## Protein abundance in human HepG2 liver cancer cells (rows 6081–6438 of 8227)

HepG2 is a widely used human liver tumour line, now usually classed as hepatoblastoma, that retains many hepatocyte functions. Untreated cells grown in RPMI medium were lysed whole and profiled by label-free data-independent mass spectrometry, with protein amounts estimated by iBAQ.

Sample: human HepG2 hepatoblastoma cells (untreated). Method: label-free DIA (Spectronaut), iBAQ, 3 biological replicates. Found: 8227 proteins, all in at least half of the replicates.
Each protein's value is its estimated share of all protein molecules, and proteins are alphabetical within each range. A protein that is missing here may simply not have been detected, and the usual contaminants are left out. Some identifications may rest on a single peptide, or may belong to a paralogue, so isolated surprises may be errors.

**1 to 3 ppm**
ABCA1; ABCC4; ABL2; ADCY9; AGGF1; AGO3; ALG13; AMD1; ANK2; ANKRD13A; ANKRD39; ANKRD52.
AP5S1; AP5Z1; APOBEC3B; ARHGAP29; ARHGAP45; ARHGEF11; ARID4B; ASB1; ASB3; ASPHD1; ATF7; ATP7B.
AZGP1; AZI2; B4GALT4; BANP; BAP1; BIN1; BIRC5; BLTP3A; BRD1; BSCL2; BUB1; C1orf174.
C2orf69; C3orf33; CALCOCO1; CARD9; CASKIN2; CASP9; CD47; CDC37L1; CDC45; CENPF; CENPQ; CENPU.
CEP250; CEP85; CGNL1; CHST3; CIC; CKAP2; CKAP2L; CMTM8; CNOT8; COA4; COL12A1; COL6A3.
COPRS; CP; CPEB4; CPLX1; CPNE2; CRLS1; CTNNA2; CTSE; CTSV; CYB5R4; CYFIP2; CYP1A1.
CYTH3; DCBLD2; DDX43; DENND2B; DENND4A; DGKK; DIAPH3; DIPK1A; DNAJC30; DNLZ; DTWD2; DUSP23.
DXO; DYNLT3; DYRK1A; ECT2; ELL; EP300; EPHA5; ERBB3; ERCC4; ERCC6L; ERRFI1; ETNK1.
ETNPPL; FADS3; FAM111B; FAM168A; FAM3A; FAM3B; FAM76B; FANCI; FBRS; FBXL15; FBXO11; FBXO21.
FDX2; FLYWCH1; FXYD2; GAB1; GCH1; GJB1; GNAZ; GNPTG; GORASP1; GPAT4; GRAMD1A; GRB10.
HCFC2; HDAC4; HEPACAM; HMGXB4; HOGA1; HOMEZ; HPN; HPS3; HS6ST2; HSPG2; IDNK; IGSF8.
IL16; IMPACT; INHBE; INPP5A; INPP5F; INTS12; INTS2; INTS8; IPO13; IRAK2; IRS1; ITIH5.
ITM2B; ITPKC; JMY; KBTBD2; KCTD1; KCTD21; KDM3A; KDM4A; KIFAP3; KLHL14; KMT2B; KSR1.
LARP1B; LDB1; LIMK2; LOX; LPCAT4; LRR1; LUM; LYSMD1; MACO1; MAD2L1BP; MANEA; MAP3K20.
MAP3K4; MED22; MED23; MEF2B; MERTK; MEST; METTL21A; MIB2; MKNK1; MMADHC; MPDZ; MPV17.
MSRB3; MSX2; MTNAP1; MTRF1L; MTSS1; MX1; MYO19; MYO5A; MYO5C; MYRF; MZT2A; NAAA.
NARF; NAT1; NAV2; NCAPD3; NCAPG2; NCOA2; NDC80; NDUFAF6; NEK6; NFIA; NFKBIE; NISCH.
NR2C2; NRP1; NSD2; NUMBL; OAF; OCC1; ORC1; OSBPL5; OTUD7B; P3H2; PAFAH2; PANK3.
PAPSS2; PARP12; PAXIP1; PBLD; PDE3B; PDE4DIP; PDZD8; PEDS1; PEX16; PHACTR2; PHF2; PIGO.
PLCH1; PMS2; POLE; POLR3H; POP5; PPP2R5B; PRELID1; PROC; PROS1; PRR14; PTP4A2; PTPRG.
PTS; RAB3IL1; RABGAP1L; RAD17; RAD51; RALGPS2; RANBP6; RASA3; RASSF2; RASSF3; RBFA; RBM41.
RBMS2; RC3H1; RCOR2; RECQL5; RERE; RFTN1; RNF170; RRN3; RUFY2; SAP30L; SAPCD2; SBNO2.
SCOC; SDHAF1; SELENOK; SEMA4G; SEMA7A; SERPING1; SESN2; SETMAR; SH2B1; SH3D19; SHB; SIK3.
SLC13A5; SLC18B1; SLC25A26; SLC25A40; SLC25A42; SLC2A8; SLC35D2; SLC38A5; SLC47A1; SLC7A2; SMG6; SMURF2.
SNED1; SPICE1; ST3GAL4; STARD3NL; STK11IP; TAF1; TAF2; TASOR; TBC1D2B; TBCK; TCF7L2; TCTN3.
TDG; TEX2; TFPT; TGFB1I1; THTPA; TJP3; TLE3; TMEM135; TMEM179B; TMEM260; TMEM9; TNRC6B.
TONSL; TOP1MT; TOP3A; TRAF6; TRAFD1; TRIM14; TRIM15; TRIM4; TRIM44; TRIM65; TRIP6; TRNAU1AP.
TSC2; TSC22D4; TSEN2; TSPAN31; TSPYL4; TTYH3; TUT1; UBD; UBE2D3; UBR1; UBR3; UBXN8.
ULK3; UNK; USF1; USP25; USP32; VCAM1; VPS39; VRK3; WDTC1; WWOX; WWP2; ZBTB2.
ZDHHC13; ZFAND5; ZFHX3; ZNF143; ZNF384; ZNF451; ZNF460; ZNF503; ZNF629; ZYG11B.